## Myof (Myoferlin), Mus musculus (entries 1 to 220 of 440)

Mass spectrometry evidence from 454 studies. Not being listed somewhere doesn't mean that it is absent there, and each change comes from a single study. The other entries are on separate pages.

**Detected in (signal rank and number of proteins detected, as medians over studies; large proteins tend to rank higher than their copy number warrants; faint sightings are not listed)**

  KPK cells  #6 of 3700 (1 study)
  KP-1 cells  #10 of 3600 (1 study)
  LLC cells  #20 of 5500 (1 study)
  alveolar macrophages  #19 of 4000 (1 study)
  cortical astrocytes  #28 of 6500 (1 study)
  podocytes  #28 of 5500 (2 studies, 13 to 44)
  ML-1 cells  #37 of 7000 (1 study)
  glomeruli  #56 of 9700 (1 study)
  lung fibroblasts  #52 of 7100 (1 study)
  B16-F10 cells  #58 of 7400 (1 study)
  pulmonary artery smooth muscle cells  #36 of 2200 (1 study)
  dorsal root ganglion macrophages  #34 of 1900 (1 study)
  muscle satellite cells  #50 of 2700 (1 study)
  skin fibroblasts  #76 of 5400 (1 study)
  alveolar type 2 cells  #64 of 3700 (1 study)
  TtT/GF cells  #49 of 2000 (1 study)
  N9 microglia  #100 of 6300 (1 study)
  kidney medullary cells  #89 of 4200 (1 study)
  NIH-3T3 cells  #120 of 4900 (7 studies, 45 to 350)
  trachea  #62 of 1300 (1 study)
  bEnd.3 cells  #130 of 5300 (2 studies, 43 to 210)
  fibroblasts  #140 of 6400 (2 studies, 27 to 250)
  hepatocellular carcinoma tumor  #59 of 1100 (1 study)
  bone marrow-derived dendritic cells (Mus musculus with Murine coronavirus)  #92 of 2600 (1 study)
  lung tumor-derived cells  #79 of 1800 (1 study)
  lymph node fibroblastic reticular cells  #100 of 2800 (1 study)
  preosteoclasts  #160 of 5600 (1 study)
  osteoclasts  #130 of 3400 (1 study)
  pericytes  #160 of 5000 (1 study)
  kidney glomerulus  #220 of 8800 (1 study)
  LM3 cells  #180 of 5800 (1 study)
  liver-recruited macrophages  #170 of 4600 (1 study)
  E0771 cells  #190 of 6000 (1 study)
  AML12 cells  #160 of 4100 (3 studies, 26 to 270)
  hepatoma cells  #240 of 8600 (1 study)
  lung tumor  #200 of 5500 (1 study)
  lung adenocarcinoma cells  #200 of 5500 (1 study)
  intestinal villus  #87 of 1000 (1 study)
  colon epithelium (Mus musculus with Citrobacter rodentium)  #220 of 6300 (1 study)
  CT26 cells  #140 of 2100 (1 study)
  MPC3 cells  #160 of 2500 (1 study)
  intestinal crypt (Paneth cell-enriched)  #100 of 1000 (1 study)
  NCU10K cells  #200 of 3600 (1 study)
  MH22a cells  #270 of 6300 (1 study)
  colon epithelial cells  #260 of 5800 (4 studies, 55 to 790)
  CLU177 cells  #220 of 4100 (1 study)
  peritoneal exudate cells  #240 of 4700 (1 study)
  intestinal smooth muscle  #110 of 960 (1 study)
  iKras PDAC cells  #260 of 5100 (1 study)
  back skin dermis  #170 of 1900 (1 study)
  forebrain  #340 of 7600 (1 study)
  tenocytes  #340 of 6200 (1 study)
  spinal cord neural stem cells  #310 of 5400 (1 study)
  pancreatic cancer cells  #360 of 7100 (1 study)
  cardiac endothelial cells  #200 of 2100 (1 study)
  nucleus pulposus  #290 of 4300 (1 study)
  EpH4 cells  #200 of 1800 (1 study)
  ear dermis  #210 of 2000 (1 study)
  small cell lung cancer cells  #370 of 5700 (1 study)
  C2C12 cells  #390 of 6100 (2 studies, 290 to 490)
  diaphragm  #410 of 6100 (1 study)
  mIMCD-3 cells  #380 of 5100 (2 studies, 81 to 690)
  Hepa 1-6 cells  #480 of 7800 (1 study)
  urinary catheter (Mus musculus with Enterococcus faecalis)  #66 of 140 (1 study)
  peritoneal mast cells  #410 of 4700 (1 study)
  bone marrow-derived dendritic cells  #320 of 2900 (2 studies, 80 to 560)
  superior mesenteric artery  #300 of 2400 (1 study)
  Y1 cells  #350 of 3400 (1 study)
  embryonic fibroblasts  #450 of 5000 (25 studies, middle half 120 to 610)
  lung  #460 of 5000 (21 studies, middle half 180 to 690)
  aortic root  #320 of 2400 (1 study)
  macrophages  #500 of 5500 (2 studies, 500 to 510)
  calvarial osteoblasts  #480 of 4800 (1 study)
  thoracic aorta  #620 of 7900 (1 study)
  lung neutrophils  #440 of 3800 (1 study)
  mesangial cells  #430 of 3500 (1 study)
  periodontal ligament  #160 of 460 (1 study)
  primary myoblasts  #530 of 5000 (2 studies, 77 to 970)
  RIL-175 cells  #320 of 1900 (1 study)
  peritoneal macrophages  #620 of 6800 (1 study)
  reprogrammed hepatocytes  #460 of 3800 (1 study)
  3T3-L1 adipocytes  #410 of 3000 (1 study)
  NSC-34 cells  #640 of 6300 (1 study)
  Hoxb8-derived macrophages  #530 of 4300 (1 study)
  gastric epithelial cells  #550 of 4400 (1 study)
  MEF cells  #600 of 5100 (1 study)
  muscle stem cells  #650 of 5900 (2 studies, 320 to 980)
  C2C12 myotubes  #520 of 3700 (4 studies, 120 to 900)
  skin  #460 of 2600 (4 studies, 280 to 990)
  glomerulus  #590 of 4200 (5 studies, 330 to 820)
  gonadal white adipocytes  #810 of 7600 (1 study)
  gonadal white adipose tissue  #300 of 1000 (1 study)
  bone marrow-derived macrophages  #570 of 3600 (13 studies, middle half 130 to 840)
  MC3T3 cells  #210 of 480 (1 study)
  tendon  #540 of 3000 (2 studies, 510 to 570)
  RAW264.7 cells  #720 of 5100 (4 studies, 160 to 1600)
  IMG microglial cells  #910 of 7700 (2 studies, 900 to 910)
  paw skin  #860 of 6900 (2 studies, 820 to 900)
  Pfa1 cells  #680 of 4100 (1 study)
  aorta  #660 of 3600 (5 studies, 320 to 1000)
  aortic arch  #510 of 1900 (2 studies, 74 to 940)
  induced regulatory T cells  #710 of 3800 (1 study)
  kidney (Mus musculus with Mouse kidney parvovirus)  #530 of 2100 (1 study)
  middle cerebral artery  #380 of 1100 (1 study)
  Pfa1 embryonic fibroblasts  #530 of 1900 (1 study)
  pancreatic cancer organoids  #860 of 5100 (1 study)
  ovary  #1000 of 6900 (2 studies, 320 to 1700)
  sperm  #790 of 4200 (3 studies, 170 to 1700)
  spinal cord macrophages  #1100 of 8400 (1 study)
  BV-2 cells  #980 of 6000 (5 studies, 480 to 1800)
  cortical thymic epithelial cells  #700 of 2900 (1 study)
  glomerular endothelial cells  #830 of 4000 (1 study)
  colon (Mus musculus with Citrobacter rodentium)  #910 of 4700 (1 study)
  circle of Willis  #840 of 4000 (1 study)
  RAW264.7 cells (Mus musculus with Streptococcus suis)  #710 of 2800 (1 study)
  embryo head  #1200 of 7400 (1 study)
  epididymal white adipose tissue  #1000 of 5500 (4 studies, 250 to 2200)
  pluripotent stem cells  #1200 of 7000 (1 study)
  immortalized macrophages  #1000 of 4900 (1 study)
  marginal zone B cells  #1000 of 4900 (1 study)
  splenic marginal zone B cells  #1000 of 4900 (1 study)
  abscess interface (Mus musculus with Staphylococcus aureus)  #700 of 2200 (1 study)
  stomach  #1400 of 7700 (3 studies, 540 to 1700)
  distal colon  #1200 of 6000 (1 study)
  bone marrow-derived macrophages (Mus musculus with Mycobacterium avium)  #750 of 2100 (1 study)
  GT1-7 cells  #1000 of 3700 (1 study)
  small mesenteric artery  #540 of 1100 (1 study)
  gastruloids  #1200 of 5000 (1 study)
  cancer-associated fibroblasts  #1300 of 5500 (1 study)
  pancreatic ductal adenocarcinoma xenograft (Homo sapiens with Mus musculus)  #910 of 2800 (1 study)
  proximal colon  #1300 of 5900 (1 study)
  submandibular gland  #1100 of 3900 (1 study)
  brain endothelial cells  #1100 of 4300 (5 studies, 420 to 1500)
  ileum  #1400 of 6100 (1 study)
  cerebral microvessels  #850 of 2300 (1 study)
  kidney  #1300 of 5700 (19 studies, middle half 1000 to 2100)
  cecal submucosal edema  #840 of 2100 (1 study)
  granulosa cells  #1100 of 3200 (1 study)
  spleen B cells  #1500 of 5900 (2 studies)
  immortalized bone marrow-derived macrophages  #1300 of 4400 (5 studies, 750 to 1500)
  colon  #1100 of 3400 (11 studies, middle half 980 to 1400)
  gonadal adipose tissue  #1600 of 6400 (1 study)
  CGR8 cells  #1600 of 6000 (1 study)
  Paneth cells (Mus musculus with Salmonella enterica)  #1400 of 4600 (1 study)
  forepaw  #1200 of 3500 (1 study)
  embryonic stem cells  #1600 of 5500 (18 studies, middle half 1200 to 2500)
  cultured microglia  #1800 of 7000 (1 study)
  cortical GFP-negative cells  #1400 of 3900 (2 studies, 1200 to 1500)
  visceral adipose tissue  #1700 of 6300 (2 studies, 1200 to 2200)
  spermatogonia  #1900 of 7300 (1 study)
  subcutaneous white adipose tissue  #1800 of 6100 (3 studies, 1500 to 2100)
  intestinal organoids  #1500 of 4600 (1 study)
  jejunum  #1700 of 5400 (3 studies, 1300 to 2700)
  Paneth cells  #1500 of 4600 (1 study)
  intestine  #2000 of 7600 (3 studies, 660 to 3000)
  spleen  #2000 of 7000 (10 studies, middle half 1300 to 2600)
  blood basophils  #1400 of 3700 (1 study)
  kidney abscess (Mus musculus with Staphylococcus aureus)  #1100 of 2100 (1 study)
  adipose tissue  #1900 of 6500 (1 study)
  cortical projection neurons  #910 of 1400 (1 study)
  splenic red pulp macrophages  #1900 of 6400 (1 study)
  large intestine  #2100 of 7300 (1 study)
  J774A.1 cells  #1900 of 5900 (1 study)
  sciatic nerve  #2000 of 6700 (4 studies, 1100 to 3000)
  retina  #2000 of 6100 (5 studies, 1100 to 2700)
  subcutaneous adipose tissue  #2000 of 6200 (2 studies, 1600 to 2400)
  type II pneumocytes  #1000 of 1600 (1 study)
  right atrium  #1900 of 5500 (2 studies, 1800 to 2100)
  sublingual gland  #1700 of 3900 (1 study)
  mammary tumor cells  #1400 of 2700 (1 study)
  small intestine  #2100 of 6000 (2 studies, 1900 to 2300)
  triceps brachii muscle  #1200 of 2000 (1 study)
  mammary xenograft tumor (Homo sapiens with Mus musculus)  #2500 of 8100 (1 study)
  small intestine epithelium  #1800 of 4200 (2 studies, 1300 to 2300)
  muscle-tendon junction  #1600 of 3400 (1 study)
  cecum  #1800 of 4200 (1 study)
  heart left ventricle  #2000 of 5000 (3 studies, 1300 to 2300)
  bone marrow  #2500 of 7600 (2 studies, 1900 to 3000)
  left atrium  #2100 of 5300 (2 studies, 1700 to 2400)
  kidney cortex  #1200 of 1800 (1 study)
  muscle  #1700 of 3500 (1 study)
  quadriceps muscle  #2000 of 4700 (2 studies, 1900 to 2100)
  monocytic MDSCs  #1300 of 1900 (1 study)
  neural retina  #2400 of 6200 (2 studies, 1800 to 3000)
  microglia  #2100 of 4600 (6 studies, 490 to 3800)
  skeletal muscle  #1900 of 3800 (7 studies, 1000 to 4200)
  gastrocnemius muscle  #2000 of 4100 (3 studies, 1900 to 2000)
  calvaria  #2100 of 4600 (1 study)
  heart  #2200 of 4800 (12 studies, middle half 1700 to 2800)
  Th17 cells  #2500 of 6000 (1 study)
  intestinal crypts  #2000 of 3800 (2 studies, 1200 to 2700)
  cortical cultures  #2200 of 4200 (1 study)
  soleus muscle  #2400 of 4900 (4 studies, 1400 to 2900)
  brown adipose tissue  #2600 of 6000 (3 studies, 950 to 3200)
  intestinal epithelial cells  #2900 of 7300 (1 study)
  testis  #3100 of 7800 (4 studies, 520 to 5800)
  cardiac outflow tract  #2800 of 6200 (1 study)
  blastocyst  #2300 of 4300 (2 studies, 1800 to 2900)
  right ventricle  #2600 of 5000 (2 studies, 2200 to 2900)
  kidney tubules  #2800 of 6100 (2 studies, 2800 to 2900)
  liver  #2900 of 6500 (27 studies, middle half 2000 to 3500)
  activated B cells  #3200 of 7800 (2 studies, 2800 to 3700)
  thymus  #3400 of 7900 (2 studies, 3300 to 3400)
  left ventricle  #2700 of 4900 (3 studies, 2300 to 3000)
  cortical cultures (Mus musculus with Human alphaherpesvirus 1)  #2500 of 4100 (1 study)
  back skin  #2500 of 3600 (1 study)
  neuroblastoma tumor  #3800 of 8200 (2 studies, 3500 to 4000)
  brain  #3200 of 6000 (9 studies, middle half 2600 to 3600)
  frontal cortex  #2700 of 4200 (1 study)
  cortico-hippocampal neurons  #2800 of 4000 (1 study)
  cardiomyocytes  #3300 of 5500 (1 study)
  pancreatic islets  #4100 of 8400 (3 studies, 1500 to 4500)
  dorsal root ganglion  #4000 of 7900 (3 studies, 1400 to 4500)
  cerebral cortex  #4700 of 8600 (1 study)
  mini-oocytes  #4000 of 6000 (1 study)
  pancreas  #4300 of 7000 (3 studies, 640 to 4500)
  CD4+ T cells  #4400 of 7100 (1 study)
  striatum  #5000 of 8800 (1 study)
  prefrontal cortex  #4200 of 6200 (1 study)
  B cells  #4500 of 6900 (3 studies, 1800 to 4700)